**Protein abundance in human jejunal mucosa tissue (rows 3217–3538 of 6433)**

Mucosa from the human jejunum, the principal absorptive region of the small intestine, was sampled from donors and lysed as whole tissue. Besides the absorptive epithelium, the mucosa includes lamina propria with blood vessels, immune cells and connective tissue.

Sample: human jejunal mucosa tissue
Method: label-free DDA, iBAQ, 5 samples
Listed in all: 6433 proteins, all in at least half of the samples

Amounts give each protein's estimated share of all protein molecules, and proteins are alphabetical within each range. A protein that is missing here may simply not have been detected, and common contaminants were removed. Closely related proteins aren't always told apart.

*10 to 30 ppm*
{"gene_name": "ABCC3", "description": "ATP-binding cassette sub-family C member 3"}
{"gene_name": "ABLIM1", "description": "Actin-binding LIM protein 1"}
{"gene_name": "ACTR10", "description": "Actin-related protein 10"}
{"gene_name": "ADISSP", "description": "Adipose-secreted signaling protein"}
{"gene_name": "AGFG1", "description": "Arf-GAP domain and FG repeat-containing protein 1"}
{"gene_name": "AGK", "description": "Acylglycerol kinase, mitochondrial"}
{"gene_name": "AGL", "description": "Glycogen debranching enzyme"}
{"gene_name": "AGMO", "description": "Alkylglycerol monooxygenase"}
{"gene_name": "AIP", "description": "AH receptor-interacting protein"}
{"gene_name": "AKAP7", "description": "A-kinase anchor protein 7 isoforms alpha and beta"}
{"gene_name": "ALG11", "description": "GDP-Man:Man(3)GlcNAc(2)-PP-Dol alpha-1,2-mannosyltransferase"}
{"gene_name": "ARFGEF1", "description": "Brefeldin A-inhibited guanine nucleotide-exchange protein 1"}
{"gene_name": "ARFIP2", "description": "Arfaptin-2"}
{"gene_name": "ARL3", "description": "ADP-ribosylation factor-like protein 3"}
{"gene_name": "ARL6IP6", "description": "ADP-ribosylation factor-like protein 6-interacting protein 6"}
{"gene_name": "ARSD", "description": "Arylsulfatase D"}
{"gene_name": "ASMTL", "description": "Probable bifunctional dTTP/UTP pyrophosphatase/methyltransferase protein"}
{"gene_name": "Atp1a4", "description": "Sodium/potassium-transporting ATPase subunit alpha-4"}
{"gene_name": "ATP6V0A1", "description": "V-type proton ATPase 116 kDa subunit a 1"}
{"gene_name": "ATPAF1", "description": "ATP synthase mitochondrial F1 complex assembly factor 1"}
{"gene_name": "B3GNT3", "description": "N-acetyllactosaminide beta-1,3-N-acetylglucosaminyltransferase 3"}
{"gene_name": "BIN1", "description": "Myc box-dependent-interacting protein 1"}
{"gene_name": "BZW2", "description": "eIF5-mimic protein 1"}
{"gene_name": "C2", "description": "Complement C2"}
{"gene_name": "C2CD2L", "description": "Phospholipid transfer protein C2CD2L"}
{"gene_name": "C2orf72", "description": "Uncharacterized protein C2orf72"}
{"gene_name": "C6orf120", "description": "UPF0669 protein C6orf120"}
{"gene_name": "Cbx1", "description": "Chromobox protein homolog 1"}
{"gene_name": "CCAR1", "description": "Cell division cycle and apoptosis regulator protein 1"}
{"gene_name": "CCDC12", "description": "Coiled-coil domain-containing protein 12"}
{"gene_name": "CCDC134", "description": "Coiled-coil domain-containing protein 134"}
{"gene_name": "CCDC25", "description": "Coiled-coil domain-containing protein 25"}
{"gene_name": "Ccdc6", "description": "Coiled-coil domain-containing protein 6"}
{"gene_name": "CCDC90B", "description": "Coiled-coil domain-containing protein 90B, mitochondrial"}
{"gene_name": "CCDC97", "description": "Coiled-coil domain-containing protein 97"}
{"gene_name": "CCZ1B/CCZ1", "description": "Vacuolar fusion protein CCZ1 homolog B"}
{"gene_name": "CD151", "description": "CD151 antigen"}
{"gene_name": "CD302", "description": "CD302 antigen"}
{"gene_name": "CD3E", "description": "T-cell surface glycoprotein CD3 epsilon chain"}
{"gene_name": "CDC42SE2", "description": "CDC42 small effector protein 2"}
{"gene_name": "CERT1", "description": "Ceramide transfer protein"}
{"gene_name": "CETN2", "description": "Centrin-2"}
{"gene_name": "CHAC2", "description": "Glutathione-specific gamma-glutamylcyclotransferase 2"}
{"gene_name": "CHKB", "description": "Choline/ethanolamine kinase"}
{"gene_name": "CHMP7", "description": "Charged multivesicular body protein 7"}
{"gene_name": "CHPT1", "description": "Cholinephosphotransferase 1"}
{"gene_name": "CISD3", "description": "CDGSH iron-sulfur domain-containing protein 3, mitochondrial"}
{"gene_name": "CLPX", "description": "ATP-dependent clpX-like chaperone, mitochondrial"}
{"gene_name": "CMC1", "description": "COX assembly mitochondrial protein homolog"}
{"gene_name": "CNNM3", "description": "Metal transporter CNNM3"}
{"gene_name": "CNOT1", "description": "CCR4-NOT transcription complex subunit 1"}
{"gene_name": "COA5", "description": "Cytochrome c oxidase assembly factor 5"}
{"gene_name": "COG1", "description": "Conserved oligomeric Golgi complex subunit 1"}
{"gene_name": "COG5", "description": "Conserved oligomeric Golgi complex subunit 5"}
{"gene_name": "COG7", "description": "Conserved oligomeric Golgi complex subunit 7"}
{"gene_name": "COLGALT1", "description": "Procollagen galactosyltransferase 1"}
{"gene_name": "COMMD8", "description": "COMM domain-containing protein 8"}
{"gene_name": "CPD", "description": "Carboxypeptidase D"}
{"gene_name": "CPSF1", "description": "Cleavage and polyadenylation specificity factor subunit 1"}
{"gene_name": "CREB1", "description": "Cyclic AMP-responsive element-binding protein 1"}
{"gene_name": "CREB3L3", "description": "Cyclic AMP-responsive element-binding protein 3-like protein 3"}
{"gene_name": "CREG1", "description": "Protein CREG1"}
{"gene_name": "CSTF1", "description": "Cleavage stimulation factor subunit 1"}
{"gene_name": "CTBS", "description": "Di-N-acetylchitobiase"}
{"gene_name": "CTNNBL1", "description": "Beta-catenin-like protein 1"}
{"gene_name": "CTPS1", "description": "CTP synthase 1"}
{"gene_name": "CTPS2", "description": "CTP synthase 2"}
{"gene_name": "CUL2", "description": "Cullin-2"}
{"gene_name": "CYBB", "description": "NADPH oxidase 2"}
{"gene_name": "CYP2C18", "description": "Cytochrome P450 2C18"}
{"gene_name": "CYP51A1", "description": "Lanosterol 14-alpha demethylase"}
{"gene_name": "CZIB", "description": "CXXC motif containing zinc binding protein"}
{"gene_name": "DAP3", "description": "Small ribosomal subunit protein mS29"}
{"gene_name": "DAPK2", "description": "Death-associated protein kinase 2"}
{"gene_name": "DBT", "description": "Lipoamide acyltransferase component of branched-chain alpha-keto acid dehydrogenase complex, mitochondrial"}
{"gene_name": "Dcaf7", "description": "DDB1- and CUL4-associated factor 7"}
{"gene_name": "Dctn5", "description": "Dynactin subunit 5"}
{"gene_name": "DDHD2", "description": "Triacylglycerol hydrolase DDHD2"}
{"gene_name": "DDX18", "description": "ATP-dependent RNA helicase DDX18"}
{"gene_name": "DDX23", "description": "Probable ATP-dependent RNA helicase DDX23"}
{"gene_name": "DDX27", "description": "Probable ATP-dependent RNA helicase DDX27"}
{"gene_name": "DMAC2L", "description": "ATP synthase subunit s, mitochondrial"}
{"gene_name": "DNAJC19", "description": "Mitochondrial import inner membrane translocase subunit TIM14"}
{"gene_name": "DNAJC7", "description": "DnaJ homolog subfamily C member 7"}
{"gene_name": "EIF2B2", "description": "Translation initiation factor eIF2B subunit beta"}
{"gene_name": "EIF2B3", "description": "Translation initiation factor eIF2B subunit gamma"}
{"gene_name": "EIF4E2", "description": "Eukaryotic translation initiation factor 4E type 2"}
{"gene_name": "Emc6", "description": "ER membrane protein complex subunit 6"}
{"gene_name": "EMC7", "description": "Endoplasmic reticulum membrane protein complex subunit 7"}
{"gene_name": "EMG1", "description": "Ribosomal RNA small subunit methyltransferase NEP1"}
{"gene_name": "EML3", "description": "Echinoderm microtubule-associated protein-like 3"}
{"gene_name": "ENAH", "description": "Protein enabled homolog"}
{"gene_name": "ENDOD1", "description": "Endonuclease domain-containing 1 protein"}
{"gene_name": "ENPP3", "description": "Ectonucleotide pyrophosphatase/phosphodiesterase family member 3"}
{"gene_name": "EPS15", "description": "Epidermal growth factor receptor substrate 15"}
{"gene_name": "ERBB2", "description": "Receptor tyrosine-protein kinase erbB-2"}
{"gene_name": "ESYT2", "description": "Extended synaptotagmin-2"}
{"gene_name": "EXOC7", "description": "Exocyst complex component 7"}
{"gene_name": "EXOSC2", "description": "Exosome complex component RRP4"}
{"gene_name": "EXOSC3", "description": "Exosome complex component RRP40"}
{"gene_name": "FABP3", "description": "Fatty acid-binding protein, heart"}
{"gene_name": "FAM91A1", "description": "Protein FAM91A1"}
{"gene_name": "FHIP1B", "description": "FHF complex subunit HOOK-interacting protein 1B"}
{"gene_name": "FMO1", "description": "Flavin-containing monooxygenase 1"}
{"gene_name": "FNBP1L", "description": "Formin-binding protein 1-like"}
{"gene_name": "FUCA2", "description": "Plasma alpha-L-fucosidase"}
{"gene_name": "FUT6", "description": "4-galactosyl-N-acetylglucosaminide 3-alpha-L-fucosyltransferase FUT6"}
{"gene_name": "FXR1", "description": "RNA-binding protein FXR1"}
{"gene_name": "GABPA", "description": "GA-binding protein alpha chain"}
{"gene_name": "GALNT12", "description": "Polypeptide N-acetylgalactosaminyltransferase 12"}
{"gene_name": "GAPVD1", "description": "GTPase-activating protein and VPS9 domain-containing protein 1"}
{"gene_name": "GBP2", "description": "Guanylate-binding protein 2"}
{"gene_name": "GIT1", "description": "ARF GTPase-activating protein GIT1"}
{"gene_name": "GLG1", "description": "Golgi apparatus protein 1"}
{"gene_name": "GOLM1", "description": "Golgi membrane protein 1"}
{"gene_name": "GPKOW", "description": "G-patch domain and KOW motifs-containing protein"}
{"gene_name": "GPN2", "description": "GPN-loop GTPase 2"}
{"gene_name": "GPR89A/GPR89B", "description": "Golgi pH regulator A"}
{"gene_name": "GSK3B", "description": "Glycogen synthase kinase-3 beta"}
{"gene_name": "GTF2F2", "description": "General transcription factor IIF subunit 2"}
{"gene_name": "GTPBP1", "description": "GTP-binding protein 1"}
{"gene_name": "HDAC6", "description": "Protein deacetylase HDAC6"}
{"gene_name": "HTRA1", "description": "Serine protease HTRA1"}
{"gene_name": "IGHD", "description": "Immunoglobulin heavy constant delta"}
{"gene_name": "IGHV3-49", "description": "Immunoglobulin heavy variable 3-49"}
{"gene_name": "IL1RN", "description": "Interleukin-1 receptor antagonist protein"}
{"gene_name": "ITGB6", "description": "Integrin beta-6"}
{"gene_name": "KDSR", "description": "3-ketodihydrosphingosine reductase"}
{"gene_name": "LAMA4", "description": "Laminin subunit alpha-4"}
{"gene_name": "LARP1", "description": "La-related protein 1"}
{"gene_name": "LAS1L", "description": "Ribosomal biogenesis protein LAS1L"}
{"gene_name": "LDAH", "description": "Lipid droplet-associated hydrolase"}
{"gene_name": "LGMN", "description": "Legumain"}
{"gene_name": "LIPE", "description": "Hormone-sensitive lipase"}
{"gene_name": "LRRC40", "description": "Leucine-rich repeat-containing protein 40"}
{"gene_name": "LRRFIP2", "description": "Leucine-rich repeat flightless-interacting protein 2"}
{"gene_name": "Lsm12", "description": "Protein LSM12"}
{"gene_name": "LYRM4", "description": "LYR motif-containing protein 4"}
{"gene_name": "LYRM7", "description": "Complex III assembly factor LYRM7"}
{"gene_name": "MAN1A1", "description": "Mannosyl-oligosaccharide 1,2-alpha-mannosidase IA"}
{"gene_name": "MAP1S", "description": "Microtubule-associated protein 1S"}
{"gene_name": "MAP2K6", "description": "Dual specificity mitogen-activated protein kinase kinase 6"}
{"gene_name": "MAP7", "description": "Ensconsin"}
{"gene_name": "MAPKAPK2", "description": "MAP kinase-activated protein kinase 2"}
{"gene_name": "MCAT", "description": "Malonyl-CoA-acyl carrier protein transacylase, mitochondrial"}
{"gene_name": "MCL1", "description": "Induced myeloid leukemia cell differentiation protein Mcl-1"}
{"gene_name": "MCM3", "description": "DNA replication licensing factor MCM3"}
{"gene_name": "MCM6", "description": "DNA replication licensing factor MCM6"}
{"gene_name": "MGAT2", "description": "Alpha-1,6-mannosyl-glycoprotein 2-beta-N-acetylglucosaminyltransferase"}
{"gene_name": "MIGA2", "description": "Mitoguardin 2"}
{"gene_name": "MINDY1", "description": "Ubiquitin carboxyl-terminal hydrolase MINDY-1"}
{"gene_name": "MMS19", "description": "MMS19 nucleotide excision repair protein homolog"}
{"gene_name": "MOB4", "description": "MOB-like protein phocein"}
{"gene_name": "MRPL18", "description": "Large ribosomal subunit protein uL18m"}
{"gene_name": "MRPL20", "description": "Large ribosomal subunit protein bL20m"}
{"gene_name": "MRPL46", "description": "Large ribosomal subunit protein mL46"}
{"gene_name": "MRPL48", "description": "Large ribosomal subunit protein mL48"}
{"gene_name": "MRPS31", "description": "Small ribosomal subunit protein mS31"}
{"gene_name": "MRPS5", "description": "Small ribosomal subunit protein uS5m"}
{"gene_name": "MS4A10", "description": "Membrane-spanning 4-domains subfamily A member 10"}
{"gene_name": "MT-ND4", "description": "NADH-ubiquinone oxidoreductase chain 4"}
{"gene_name": "MTMR11", "description": "Myotubularin-related protein 11"}
{"gene_name": "MTRES1", "description": "Mitochondrial transcription rescue factor 1"}
{"gene_name": "MYBBP1A", "description": "Myb-binding protein 1A"}
{"gene_name": "NAA10", "description": "N-alpha-acetyltransferase 10"}
{"gene_name": "NAA80", "description": "N-alpha-acetyltransferase 80"}
{"gene_name": "NECAP1", "description": "Adaptin ear-binding coat-associated protein 1"}
{"gene_name": "NEK9", "description": "Serine/threonine-protein kinase Nek9"}
{"gene_name": "NELFA", "description": "Negative elongation factor A"}
{"gene_name": "NELFB", "description": "Negative elongation factor B"}
{"gene_name": "NFKB1", "description": "Nuclear factor NF-kappa-B p105 subunit"}
{"gene_name": "Nfyc", "description": "Nuclear transcription factor Y subunit gamma"}
{"gene_name": "NGEF", "description": "Ephexin-1"}
{"gene_name": "NHEJ1", "description": "Non-homologous end-joining factor 1"}
{"gene_name": "NHLRC2", "description": "NHL repeat-containing protein 2"}
{"gene_name": "NHSL3", "description": "NHS-like protein 3"}
{"gene_name": "NOP2", "description": "28S rRNA (cytosine(4447)-C(5))-methyltransferase"}
{"gene_name": "NPEPL1", "description": "Probable aminopeptidase NPEPL1"}
{"gene_name": "NSUN2", "description": "RNA cytosine C(5)-methyltransferase NSUN2"}
{"gene_name": "NTMT1", "description": "N-terminal Xaa-Pro-Lys N-methyltransferase 1"}
{"gene_name": "NUBPL", "description": "Iron-sulfur cluster transfer protein NUBPL"}
{"gene_name": "Numbl", "description": "Numb-like protein"}
{"gene_name": "NUP35", "description": "Nucleoporin NUP35"}
{"gene_name": "NUP98", "description": "Nuclear pore complex protein Nup98-Nup96"}
{"gene_name": "NXN", "description": "Nucleoredoxin"}
{"gene_name": "PABPC4", "description": "Polyadenylate-binding protein 4"}
{"gene_name": "PAFAH2", "description": "Platelet-activating factor acetylhydrolase 2, cytoplasmic"}
{"gene_name": "PANK4", "description": "4'-phosphopantetheine phosphatase"}
{"gene_name": "PCBP2", "description": "Poly(rC)-binding protein 2"}
{"gene_name": "PCNP", "description": "PEST proteolytic signal-containing nuclear protein"}
{"gene_name": "PDPR", "description": "Pyruvate dehydrogenase phosphatase regulatory subunit, mitochondrial"}
{"gene_name": "PET100", "description": "Protein PET100 homolog, mitochondrial"}
{"gene_name": "PEX16", "description": "Peroxisomal membrane protein PEX16"}
{"gene_name": "PEX26", "description": "Peroxisome assembly protein 26"}
{"gene_name": "PFKFB4", "description": "6-phosphofructo-2-kinase/fructose-2,6-bisphosphatase 4"}
{"gene_name": "PFKM", "description": "ATP-dependent 6-phosphofructokinase, muscle type"}
{"gene_name": "PLEKHA7", "description": "Pleckstrin homology domain-containing family A member 7"}
{"gene_name": "PLEKHJ1", "description": "Pleckstrin homology domain-containing family J member 1"}
{"gene_name": "PNN", "description": "Pinin"}
{"gene_name": "POFUT1", "description": "GDP-fucose protein O-fucosyltransferase 1"}
{"gene_name": "POLD1", "description": "DNA polymerase delta catalytic subunit"}
{"gene_name": "POLR2J3/POLR2J/POLR2J2", "description": "DNA-directed RNA polymerase II subunit RPB11-b2"}
{"gene_name": "PON1", "description": "Serum paraoxonase/arylesterase 1"}
{"gene_name": "PPP1R14A", "description": "Protein phosphatase 1 regulatory subunit 14A"}
{"gene_name": "PPP2R5E", "description": "Serine/threonine-protein phosphatase 2A 56 kDa regulatory subunit epsilon isoform"}
{"gene_name": "PRKRA", "description": "Interferon-inducible double-stranded RNA-dependent protein kinase activator A"}
{"gene_name": "PRNP", "description": "Major prion protein"}
{"gene_name": "PRPF4", "description": "U4/U6 small nuclear ribonucleoprotein Prp4"}
{"gene_name": "PRPF40A", "description": "Pre-mRNA-processing factor 40 homolog A"}
{"gene_name": "PRPF6", "description": "Pre-mRNA-processing factor 6"}
{"gene_name": "PRR15", "description": "Proline-rich protein 15"}
{"gene_name": "PSIP1", "description": "PC4 and SFRS1-interacting protein"}
{"gene_name": "PSMD10", "description": "26S proteasome non-ATPase regulatory subunit 10"}
{"gene_name": "PTCD3", "description": "Small ribosomal subunit protein mS39"}
{"gene_name": "PTGFRN", "description": "Prostaglandin F2 receptor negative regulator"}
{"gene_name": "PTTG1IP", "description": "Pituitary tumor-transforming gene 1 protein-interacting protein"}
{"gene_name": "PURB", "description": "Transcriptional regulator protein Pur-beta"}
{"gene_name": "PYCR1", "description": "Pyrroline-5-carboxylate reductase 1, mitochondrial"}
{"gene_name": "RAB27B", "description": "Ras-related protein Rab-27B"}
{"gene_name": "RAB3GAP2", "description": "Rab3 GTPase-activating protein non-catalytic subunit"}
{"gene_name": "RAB43", "description": "Ras-related protein Rab-43"}
{"gene_name": "RABEP2", "description": "Rab GTPase-binding effector protein 2"}
{"gene_name": "RANBP3", "description": "Ran-binding protein 3"}
{"gene_name": "RANGRF", "description": "Ran guanine nucleotide release factor"}
{"gene_name": "RAP1GDS1", "description": "Rap1 GTPase-GDP dissociation stimulator 1"}
{"gene_name": "RBM10", "description": "RNA-binding protein 10"}
{"gene_name": "RBM12", "description": "RNA-binding protein 12"}
{"gene_name": "RCSD1", "description": "CapZ-interacting protein"}
{"gene_name": "RDH10", "description": "Retinol dehydrogenase 10"}
{"gene_name": "REEP3", "description": "Receptor expression-enhancing protein 3"}
{"gene_name": "RFC4", "description": "Replication factor C subunit 4"}
{"gene_name": "RFK", "description": "Riboflavin kinase"}
{"gene_name": "RHOT2", "description": "Mitochondrial Rho GTPase 2"}
{"gene_name": "RRM2B", "description": "Ribonucleoside-diphosphate reductase subunit M2 B"}
{"gene_name": "RRP1", "description": "Ribosomal RNA processing protein 1 homolog A"}
{"gene_name": "S100A1", "description": "Protein S100-A1"}
{"gene_name": "SCG2", "description": "Secretogranin-2"}
{"gene_name": "SDF2", "description": "Stromal cell-derived factor 2"}
{"gene_name": "SEC63", "description": "Translocation protein SEC63 homolog"}
{"gene_name": "SELENOH", "description": "Selenoprotein H"}
{"gene_name": "SEPTIN6", "description": "Septin-6"}
{"gene_name": "SERPINA4", "description": "Kallistatin"}
{"gene_name": "SIAE", "description": "Sialate O-acetylesterase"}
{"gene_name": "SLAIN2", "description": "SLAIN motif-containing protein 2"}
{"gene_name": "SLC25A22", "description": "Mitochondrial glutamate carrier 1"}
{"gene_name": "SLC4A4", "description": "Electrogenic sodium bicarbonate cotransporter 1"}
{"gene_name": "SLC50A1", "description": "Sugar transporter SWEET1"}
{"gene_name": "SLC51A", "description": "Organic solute transporter subunit alpha"}
{"gene_name": "Smad2", "description": "Mothers against decapentaplegic homolog 2"}
{"gene_name": "SMARCC2", "description": "SWI/SNF complex subunit SMARCC2"}
{"gene_name": "SMC1A", "description": "Structural maintenance of chromosomes protein 1A"}
{"gene_name": "SMC3", "description": "Structural maintenance of chromosomes protein 3"}
{"gene_name": "SNAP29", "description": "Synaptosomal-associated protein 29"}
{"gene_name": "SNRNP70", "description": "U1 small nuclear ribonucleoprotein 70 kDa"}
{"gene_name": "SNRPB2", "description": "U2 small nuclear ribonucleoprotein B''"}
{"gene_name": "SON", "description": "Protein SON"}
{"gene_name": "SORBS1", "description": "Sorbin and SH3 domain-containing protein 1"}
{"gene_name": "SPAG9", "description": "C-Jun-amino-terminal kinase-interacting protein 4"}
{"gene_name": "SPATS2L", "description": "SPATS2-like protein"}
{"gene_name": "SPG7", "description": "Mitochondrial inner membrane m-AAA protease component paraplegin"}
{"gene_name": "SPRYD7", "description": "SPRY domain-containing protein 7"}
{"gene_name": "SPTLC2", "description": "Serine palmitoyltransferase 2"}
{"gene_name": "SRSF11", "description": "Serine/arginine-rich splicing factor 11"}
{"gene_name": "Ssbp2/Ssbp3", "description": "Single-stranded DNA-binding protein 2"}
{"gene_name": "STAB1", "description": "Stabilin-1"}
{"gene_name": "STAP2", "description": "Signal-transducing adaptor protein 2"}
{"gene_name": "STEAP3", "description": "Metalloreductase STEAP3"}
{"gene_name": "STX8", "description": "Syntaxin-8"}
{"gene_name": "TANK", "description": "TRAF family member-associated NF-kappa-B activator"}
{"gene_name": "TBC1D13", "description": "TBC1 domain family member 13"}
{"gene_name": "TBC1D15", "description": "TBC1 domain family member 15"}
{"gene_name": "TBC1D22A", "description": "TBC1 domain family member 22A"}
{"gene_name": "TBC1D22B", "description": "TBC1 domain family member 22B"}
{"gene_name": "TEP1", "description": "Telomerase protein component 1"}
{"gene_name": "THTPA", "description": "Thiamine-triphosphatase"}
{"gene_name": "TIA1", "description": "Cytotoxic granule associated RNA binding protein TIA1"}
{"gene_name": "TIGAR", "description": "Fructose-2,6-bisphosphatase TIGAR"}
{"gene_name": "TIMM17A", "description": "Mitochondrial import inner membrane translocase subunit Tim17-A"}
{"gene_name": "TJP1", "description": "Tight junction protein 1"}
{"gene_name": "TLDC2", "description": "TLD domain-containing protein 2"}
{"gene_name": "TMEM259", "description": "Membralin"}
{"gene_name": "TMEM50A", "description": "Transmembrane protein 50A"}
{"gene_name": "TMLHE", "description": "Trimethyllysine dioxygenase, mitochondrial"}
{"gene_name": "TMPRSS15", "description": "Enteropeptidase"}
{"gene_name": "TNS1", "description": "Tensin-1"}
{"gene_name": "TOM1L2", "description": "TOM1-like protein 2"}
{"gene_name": "Tomm40l", "description": "Mitochondrial import receptor subunit TOM40B"}
{"gene_name": "TOP2B", "description": "DNA topoisomerase 2-beta"}
{"gene_name": "TPD52L1", "description": "Tumor protein D53"}
{"gene_name": "TRAPPC1", "description": "Trafficking protein particle complex subunit 1"}
{"gene_name": "TRAPPC13", "description": "Trafficking protein particle complex subunit 13"}
{"gene_name": "TRAPPC4", "description": "Trafficking protein particle complex subunit 4"}
{"gene_name": "TRIM21", "description": "E3 ubiquitin-protein ligase TRIM21"}
{"gene_name": "TRIM56", "description": "E3 ubiquitin-protein ligase TRIM56"}
{"gene_name": "TRIP10", "description": "Cdc42-interacting protein 4"}
{"gene_name": "TSC22D1", "description": "TSC22 domain family protein 1"}
{"gene_name": "TTC19", "description": "Tetratricopeptide repeat protein 19, mitochondrial"}
{"gene_name": "TXNRD2", "description": "Thioredoxin reductase 2, mitochondrial"}
{"gene_name": "U2SURP", "description": "U2 snRNP-associated SURP motif-containing protein"}
{"gene_name": "UBAC1", "description": "Ubiquitin-associated domain-containing protein 1"}
{"gene_name": "UBAP2L", "description": "Ubiquitin-associated protein 2-like"}
{"gene_name": "UBQLN4", "description": "Ubiquilin-4"}
{"gene_name": "UFC1", "description": "Ubiquitin-fold modifier-conjugating enzyme 1"}
{"gene_name": "UNC119B", "description": "Protein unc-119 homolog B"}
{"gene_name": "UNC93B1", "description": "Protein unc-93 homolog B1"}
{"gene_name": "USP10", "description": "Ubiquitin carboxyl-terminal hydrolase 10"}
{"gene_name": "VARS2", "description": "Valine--tRNA ligase, mitochondrial"}
{"gene_name": "VPS18", "description": "Vacuolar protein sorting-associated protein 18 homolog"}
{"gene_name": "Vps26b", "description": "Vacuolar protein sorting-associated protein 26B"}
{"gene_name": "VPS33B", "description": "Vacuolar protein sorting-associated protein 33B"}
{"gene_name": "VPS37B", "description": "Vacuolar protein sorting-associated protein 37B"}
{"gene_name": "VWA8", "description": "von Willebrand factor A domain-containing protein 8"}
{"gene_name": "VWF", "description": "von Willebrand factor"}
{"gene_name": "WASHC3", "description": "WASH complex subunit 3"}
{"gene_name": "WASHC5", "description": "WASH complex subunit 5"}
{"gene_name": "WBP11", "description": "WW domain-binding protein 11"}
{"gene_name": "WDFY1", "description": "WD repeat and FYVE domain-containing protein 1"}
{"gene_name": "WDR11", "description": "WD repeat-containing protein 11"}
{"gene_name": "XPOT", "description": "Exportin-T"}
{"gene_name": "XYLB", "description": "Xylulose kinase"}
{"gene_name": "YIPF3", "description": "Protein YIPF3"}
{"gene_name": "ZBTB8OS", "description": "Protein archease"}